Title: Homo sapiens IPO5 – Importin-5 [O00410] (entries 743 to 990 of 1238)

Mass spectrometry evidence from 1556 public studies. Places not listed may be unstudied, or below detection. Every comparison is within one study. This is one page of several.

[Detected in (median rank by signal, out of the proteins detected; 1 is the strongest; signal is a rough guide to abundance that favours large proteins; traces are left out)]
  iPSC-derived skeletal muscle cells | #700 of 1200 (1 study)
  epidermis | #940 of 2100 (2 studies, 780 to 1100)
  cerebellum | #1300 of 3700 (5 studies, 350 to 1800)
  neutrophils | #1100 of 3100 (4 studies, 940 to 1600)
  skin | #1200 of 3400 (9 studies, middle half 830 to 1300)
  intervertebral disc | #780 of 1400 (1 study)
  PEO1 cells | #1700 of 6300 (1 study)
  HK-2 cells | #1400 of 4600 (2 studies, 1000 to 1800)
  colon goblet cells | #1700 of 6800 (1 study)
  anterior lens capsule | #1600 of 5500 (1 study)
  hippocampus | #1400 of 4100 (4 studies, 950 to 2800)
  meninges | #1100 of 2800 (2 studies, 540 to 1700)
  SNU-475 cells | #690 of 1000 (1 study)
  ileum | #1300 of 3500 (1 study)
  liver spheroids | #1700 of 5900 (1 study)
  monocyte-derived macrophages | #1400 of 4300 (9 studies, middle half 1000 to 2200)
  Huh7 cells (Homo sapiens with Dengue virus) | #930 of 1800 (1 study)
  OV231 cells | #1900 of 7200 (1 study)
  epiretinal membrane | #750 of 1200 (1 study)
  lung | #1300 of 3400 (7 studies, 280 to 2100)
  KURAMOCHI cells | #1600 of 5100 (1 study)
  microglia | #1900 of 7200 (1 study)
  HPAF-II cells | #1200 of 2700 (3 studies, 1100 to 1400)
  intestinal organoid monolayers (Homo sapiens with microbial community) | #1800 of 6300 (1 study)
  jejunal mucosa | #1800 of 6400 (1 study)
  lymph node | #1000 of 2000 (1 study)
  sonicate fluid | #1200 of 2700 (1 study)
  perirhinal cortex | #1600 of 4900 (1 study)
  heart | #1300 of 3500 (4 studies, 820 to 2000)
  pelvis bone marrow | #1700 of 5500 (1 study)
  honeycomb cyst airway | #1400 of 3500 (1 study)
  skull bone marrow | #1500 of 4300 (1 study)
  embryo | #800 of 1200 (1 study)
  hepatocytes | #1400 of 3500 (7 studies, 1000 to 1700)
  right atrial appendage | #1500 of 3900 (1 study)
  HepaRG cells | #1100 of 2300 (2 studies, 820 to 1400)
  ocular surface | #940 of 1600 (1 study)
  MCF7-TR cells | #850 of 1300 (1 study)
  type 1 skeletal muscle fibers | #1000 of 1900 (1 study)
  primary hepatocytes | #1800 of 5400 (2 studies, 1600 to 2000)
  SCC-25 cells | #1400 of 3300 (1 study)
  monocytes | #1300 of 3000 (3 studies, 550 to 1600)
  intracellular in epithelial cells (Pseudomonas aeruginosa with Homo sapiens) | #1600 of 4200 (1 study)
  prefrontal cortex | #1000 of 1600 (3 studies, 670 to 1200)
  amniotic fluid cells | #1300 of 2700 (1 study)
  exocrine pancreas parenchyma | #1200 of 2500 (1 study)
  gingival crevicular fluid (Homo sapiens with microbial community) | #1200 of 2500 (1 study)
  left ventricle myocardium | #1300 of 2700 (2 studies, 1000 to 1600)
  hepatocyte spheroids | #1400 of 3200 (3 studies, 1300 to 1600)
  lung adenocarcinoma cells | #2100 of 7100 (2 studies, 2100 to 2200)
  carotid artery | #1200 of 2200 (1 study)
  kidney | #1600 of 3900 (5 studies, 1000 to 2000)
  entorhinal cortex | #1800 of 4800 (1 study)
  induced hepatocytes | #2000 of 5900 (1 study)
  thrombus | #1100 of 1800 (2 studies, 640 to 1500)
  motor cortex | #1400 of 3000 (1 study)
  adrenal gland | #2100 of 6300 (3 studies, 1700 to 2100)
  iPSC-derived macrophages | #1700 of 4500 (4 studies, 1500 to 2100)
  distal colon | #1000 of 1600 (1 study)
  vertebra bone marrow | #1900 of 5400 (1 study)
  pancreatic ductal adenocarcinoma cells | #1000 of 1400 (1 study)
  skin tumor | #2100 of 6500 (1 study)
  middle temporal gyrus | #1500 of 3200 (1 study)
  substantia nigra | #1900 of 5000 (2 studies, 1000 to 2800)
  trigeminal ganglion | #1300 of 2300 (1 study)
  mature monocyte-derived dendritic cells (Homo sapiens with human herpesvirus 2) | #1700 of 3800 (1 study)
  amnion | #1200 of 2100 (1 study)
  brainstem | #1700 of 4000 (1 study)
  esophageal epithelium | #1400 of 2500 (1 study)
  colorectal adenoma | #2000 of 5200 (2 studies, 1500 to 2400)
  nasal mucosa | #1700 of 4000 (1 study)
  transplanted colon organoids | #1900 of 4700 (1 study)
  thoracic aorta | #2300 of 6800 (1 study)
  sensorimotor cortex | #1600 of 3200 (1 study)
  sputum | #1300 of 2200 (2 studies, 1200 to 1400)
  monocyte-derived mature dendritic cells (Homo sapiens with Human alphaherpesvirus 2) | #1800 of 3900 (1 study)
  monocyte-derived mature dendritic cells | #1800 of 3900 (1 study)
  iris | #1500 of 2800 (1 study)
  monocyte-derived mature dendritic cells (Homo sapiens with Human alphaherpesvirus 1) | #1800 of 3900 (1 study)
  prostate | #1400 of 2500 (3 studies, 1300 to 2000)
  olfactory mucosa | #1700 of 3300 (1 study)
  mature monocyte-derived dendritic cells | #1800 of 3800 (1 study)
  pancreatic stroma | #1300 of 2000 (1 study)
  CuFi-5 cells | #1800 of 3700 (1 study)
  appendix | #1300 of 2000 (1 study)
  B cells | #2100 of 4900 (2 studies, 1900 to 2200)
  mature monocyte-derived dendritic cells (Homo sapiens with human herpesvirus 1) | #1800 of 3800 (1 study)
  thyroid | #1300 of 1900 (1 study)
  metastatic pancreatic ductal adenocarcinoma tumor | #2500 of 7000 (1 study)
  epidermal keratinocytes | #1700 of 3400 (2 studies, 1200 to 2300)
  pheochromocytoma cells | #1800 of 3600 (1 study)
  skull | #2000 of 4200 (2 studies, 1700 to 2200)
  jejunal enterocytes | #2400 of 6200 (1 study)
  1411H cells | #1400 of 2100 (1 study)
  anus | #1600 of 2600 (1 study)
  fibroblastic foci | #1600 of 2700 (1 study)
  myocardium | #1700 of 2800 (1 study)
  oral squamous cell carcinoma | #2200 of 4600 (1 study)
  Purkinje cells | #1900 of 3400 (1 study)
  CA1 region of hippocampus | #2400 of 5300 (1 study)
  intermediate monocytes | #2200 of 4100 (1 study)
  placental villi | #2000 of 3200 (1 study)
  bronchoalveolar lavage fluid | #2000 of 3200 (2 studies, 1200 to 2700)
  aortic valve | #2200 of 3800 (1 study)
  tumor-associated macrophages | #2400 of 4700 (2 studies, 840 to 4000)
  placental villi (Homo sapiens with Zika virus) | #2200 of 3200 (1 study)
  kidney tubules | #2700 of 5000 (1 study)
  rectal cancer | #2500 of 4000 (1 study)

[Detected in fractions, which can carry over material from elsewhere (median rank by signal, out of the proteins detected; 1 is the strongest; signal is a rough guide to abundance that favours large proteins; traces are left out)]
  DiFi cells, extracellular nanoparticles | #32 of 1300 (1 study)
  HEK293 cells, cytosol | #53 of 3500 (1 study)
  Ewing sarcoma xenograft tumors, plasma membrane (Homo sapiens with Mus musculus) | #39 of 1800 (1 study)
  fibroblasts, cytosol (Homo sapiens with Murine respirovirus) | #74 of 5900 (1 study)
  fibroblasts, cytosol | #78 of 6100 (1 study)
  MDA-MB-231 cells, sheddome supernatant | #51 of 2100 (1 study)
  P493-6 cells, membranes | #62 of 2700 (1 study)
  HEK293T cells, FUS droplets | #59 of 2400 (1 study)
  naive pluripotent stem cells, chromatin | #100 of 5600 (1 study)
  HEK293 cells, soluble fraction | #89 of 4300 (1 study)
  MDA-MB-231 cells, culture medium | #81 of 2700 (3 studies, 63 to 550)
  glioblastoma cells, culture medium | #76 of 2300 (2 studies, 67 to 85)
  SHEP21N cells, membranes | #98 of 3200 (1 study)
  plasma cells, cell surface | #110 of 3500 (1 study)
  H1703 cells, culture medium | #64 of 1100 (1 study)
  MT-2 cells, culture medium (Homo sapiens with human T-lymphotropic virus 1) | #58 of 830 (1 study)
  fetal cortex cerebroids, insoluble extracellular matrix fraction | #100 of 2500 (1 study)
  HNSCC cell lines, culture medium | #130 of 3000 (1 study)
  H1975 cells, culture medium | #85 of 1200 (1 study)
  lens, urea-insoluble fraction | #50 of 400 (1 study)
  fibroblasts, organelles (Homo sapiens with Murine respirovirus) | #200 of 6700 (1 study)
  fibroblasts, organelles | #220 of 6700 (1 study)
  SH-SY5Y cells, mitochondria | #140 of 3000 (1 study)
  pancreatic cancer cell lines, culture medium | #150 of 2900 (2 studies, 150 to 160)
  MDA-MB-468 cells, culture medium | #140 of 2400 (1 study)
  colorectal cancer cell lines, culture medium | #190 of 4100 (1 study)
  HEK293T cells, culture medium | #120 of 1600 (1 study)
  HCT116 cells, cytoplasm | #180 of 3000 (2 studies, 63 to 290)
  U2OS cells, mitochondria | #150 of 2100 (1 study)
  NGP cells, plasma membrane | #240 of 5500 (1 study)
  Huh7 cells, culture medium | #130 of 1400 (1 study)
  HUVEC, culture medium | #190 of 3100 (1 study)
  T128 cells, cell surface | #180 of 2800 (1 study)
  lung cancer cell lines, culture medium | #220 of 4100 (1 study)
  JEG-3 cells, extracellular vesicles (Homo sapiens with Zika virus) | #140 of 1600 (1 study)
  cancer-associated fibroblasts, culture medium | #220 of 4100 (1 study)
  foreskin fibroblasts, cytoplasm | #280 of 5900 (1 study)
  PANC-1 cells, culture medium | #200 of 2800 (1 study)
  H2228 cells, culture medium | #130 of 1300 (1 study)
  pancreatic cancer cell lines, cell surface | #220 of 3600 (1 study)
  PANC-1 cells, cell surface | #140 of 1400 (1 study)
  LS1034 cells, culture medium | #290 of 5700 (1 study)
  PC-3 cells, membranes | #260 of 4600 (1 study)
  iPSC-derived cortical neurons, insoluble fraction | #220 of 3200 (1 study)
  pancreatic cancer cell lines, nucleus | #200 of 2800 (1 study)
  H522 cells, culture medium | #140 of 1300 (1 study)
  pancreatic stellate cells, culture medium | #190 of 2100 (1 study)
  MT-2 cells, extracellular vesicles (Homo sapiens with human T-lymphotropic virus 1) | #100 of 570 (1 study)
  HPDE H6c7 cells, culture medium | #98 of 510 (1 study)
  HS-5 cells, culture medium | #190 of 1900 (1 study)
  SW1573 cells, culture medium | #140 of 970 (1 study)
  HEK293 cells, culture medium | #220 of 2500 (1 study)
  IMR-90 cells, insoluble fraction | #380 of 7300 (1 study)
  WI-26 fibroblasts, culture medium | #200 of 2000 (1 study)
  A431 cells, culture medium | #150 of 1100 (1 study)
  HaCaT cells, cell surface | #150 of 1100 (1 study)
  induced pluripotent stem cells, culture medium | #180 of 1600 (1 study)
  U937 cells, culture medium | #210 of 2100 (1 study)
  HCT116 cells, culture medium | #230 of 2400 (2 studies, 220 to 240)
  MDA-MB-231 cells, cell surface | #100 of 450 (1 study)
  HEK293T cells, lysosomes | #250 of 2700 (1 study)
  RPE1 cells, chromatin | #320 of 4600 (1 study)
  MIA PaCa-2 cells, culture medium | #260 of 2600 (2 studies, 240 to 280)
  HFFF-TERT fibroblasts, cell surface | #220 of 1900 (2 studies, 200 to 240)
  cerebral cortex, synaptoneurosomes | #370 of 5400 (1 study)
  JEG-3 cells, extracellular vesicles | #210 of 1600 (1 study)
  virions (Human betaherpesvirus 5 with Homo sapiens) | #270 of 2800 (1 study)
  H69AR cells, membranes | #150 of 830 (1 study)
  MOLM-14 cells, extracellular vesicles | #280 of 2800 (1 study)
  MEG-01 cells, secretome | #260 of 2300 (1 study)
  brain microvascular endothelial cells, culture medium | #220 of 1700 (1 study)
  Kelly cells, plasma membrane | #320 of 3400 (1 study)
  PNT2 cells, membranes | #300 of 3000 (1 study)
  HepG2 cells, mitochondria | #230 of 1700 (1 study)
  HEK293F cells, cytoplasm | #420 of 5700 (1 study)
  NB-EBC1 cells, plasma membrane | #400 of 5000 (1 study)
  Expi293F cells, extracellular vesicles | #300 of 2900 (1 study)
  LoVo cells, extracellular vesicles | #250 of 2000 (1 study)
  kidney organoids, cellular fraction | #360 of 4100 (1 study)
  HCT116 cells, extracellular vesicles | #250 of 1800 (1 study)
  LNCaP cells, extracellular vesicles | #360 of 3800 (1 study)
  Huh7 cells, cytoplasm | #440 of 5700 (1 study)
  fibroblasts, culture medium | #210 of 1300 (1 study)
  THP-1 cells, culture medium | #260 of 2000 (1 study)
  MIA PaCa-2 cells, soluble fraction | #260 of 2000 (1 study)
  fibroblasts, nucleus (Homo sapiens with Murine respirovirus) | #490 of 6600 (1 study)
  MM.1S cells, cell surface | #320 of 2900 (1 study)
  HBEC34-KT cells, culture medium | #440 of 5000 (1 study)
  fibroblasts, nucleus | #500 of 6600 (1 study)
  iPSC-derived astrocytes, culture medium | #340 of 3100 (1 study)
  HCT116 cells, mitochondria | #330 of 2700 (1 study)
  apoptotic bodies, extracellular vesicles | #300 of 2200 (1 study)
  K562 cells, NP-40-soluble fraction | #470 of 5400 (1 study)
  HT-1197 cells, amyloid fraction | #250 of 1500 (1 study)
  HIPEC cells, extracellular vesicles (Homo sapiens with Human betaherpesvirus 5) | #310 of 2300 (1 study)
  HF-TERT fibroblasts, cell surface (Homo sapiens with human cytomegalovirus) | #270 of 1700 (1 study)
  LoVo cells, culture medium | #310 of 2100 (1 study)
  HaCaT cells, culture medium | #230 of 1100 (1 study)
  metastatic melanoma tissue, extracellular vesicles | #530 of 6000 (1 study)
  RKO cells, culture medium | #320 of 2200 (1 study)
  BLaER1 cells, chromatin | #480 of 4800 (1 study)
  fibroblasts, mitochondria | #340 of 2300 (1 study)
  SW480 cells, extracellular vesicles | #290 of 1600 (2 studies, 230 to 340)
  cardiac progenitor cells, extracellular vesicles | #240 of 1100 (1 study)
  IMR-5 cells, plasma membrane | #490 of 4500 (1 study)
  rhabdomyosarcoma cells, membranes | #490 of 4500 (1 study)
  blood plasma, extracellular vesicles | #220 of 930 (1 study)
  PC-3 cells, extracellular vesicles | #450 of 3600 (1 study)
  SU-DHL-5 cells, chromatin | #440 of 3400 (1 study)
  HEK293 cells, nucleoplasm | #480 of 4000 (1 study)
  adipocytes, mitochondria | #340 of 2000 (1 study)
  angular gyrus, Sarkosyl-soluble fraction | #490 of 4000 (1 study)
  engineered vascular tissue, soluble extract | #690 of 8100 (1 study)
  HAP1 cells, mitochondria | #400 of 2700 (1 study)
  HT-29 cells, extracellular vesicles | #380 of 2300 (1 study)
  pancreatic stellate cells, cell surface | #330 of 1800 (1 study)
  HCT116 cells, nucleus | #460 of 3500 (3 studies, 400 to 680)
  COLO 205 cells, culture medium | #370 of 2200 (1 study)
  primary NK cells, extracellular vesicles | #340 of 1700 (1 study)
  pancreatic ductal adenocarcinoma cells, secretome | #450 of 3100 (1 study)
  fetal cortex cerebroids, cellular CHAPS-soluble fraction | #420 of 2700 (1 study)
  K562 cells, lysosomal insoluble fraction | #490 of 3600 (1 study)
  MIA PaCa-2 cells, membranes | #390 of 2300 (1 study)
  KM12L4a cells, culture medium | #430 of 2700 (1 study)
  HCT116 cells, membranes | #460 of 3100 (2 studies, 300 to 610)
  MDA-MB-231 cells, nucleus | #560 of 4600 (1 study)
  MIA PaCa-2 cells, cell surface | #300 of 1300 (1 study)
  COLO 205 cells, extracellular vesicles | #380 of 2100 (1 study)
  HepG2 cells, culture medium | #280 of 1100 (1 study)
  trophectoderm stem cells, extracellular vesicles | #400 of 2300 (1 study)
  HEK293T cells, gel filtration complex fractions | #330 of 1500 (1 study)
  MOLM-13 cells, mitochondria | #390 of 2100 (1 study)
  HEK293 cells, mitochondria | #470 of 3100 (6 studies, 190 to 1700)
  AMO-1 cells, cell surface | #440 of 2600 (3 studies, 350 to 620)
  LAPC-4 cells, extracellular vesicles | #640 of 5600 (1 study)
  HUVEC, extracellular matrix deposit | #350 of 1700 (1 study)
  fetal cortex cerebroids, soluble ECM fraction | #460 of 2800 (1 study)
  MDA-MB-231 cells, mitochondria | #390 of 2100 (1 study)
  HIPEC cells, extracellular vesicles | #410 of 2200 (1 study)
  HEK293T cells, microsomes | #690 of 6400 (1 study)